At5g65490 (Protein ecdysoneless homolog), Arabidopsis thaliana

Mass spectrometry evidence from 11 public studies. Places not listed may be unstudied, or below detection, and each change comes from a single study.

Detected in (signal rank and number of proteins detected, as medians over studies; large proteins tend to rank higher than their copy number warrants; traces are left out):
seedling  rank 3200 of 5800 (3 studies, 2200 to 3800)
root  rank 3600 of 7300 (2 studies, 2900 to 4400)
seed  rank 4200 of 7800 (1 study)
whole plant  rank 4800 of 8500 (2 studies, 3600 to 6000)

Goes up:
seeds of Arabidopsis thaliana accession Cvi-0 vs seeds of Arabidopsis thaliana accession Col-0; Cvi-0 vs Col-0, imbibed seeds, polysomal fraction: 9.5× (n=3)
3-day-old Arabidopsis thaliana seedlings; bpg2 mutant with heterozygous uS10c deletion vs wild type: 3.7× (n=3)

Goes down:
Arabidopsis thaliana Col-0 plants; nitrogen starvation vs control with nitrogen: 1.7× (n=4)
Arabidopsis thaliana plants; carbon starvation vs control with carbon, in atg8 nine-gene mutant: 1.5× (n=4)

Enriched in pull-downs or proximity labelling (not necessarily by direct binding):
streptavidin pull-downs of biotinylated proteins from 4-day-old Arabidopsis thaliana seedlings; PNET1-TurboID pull-down vs wild type: quantified only in PNET1-TurboID (n=2)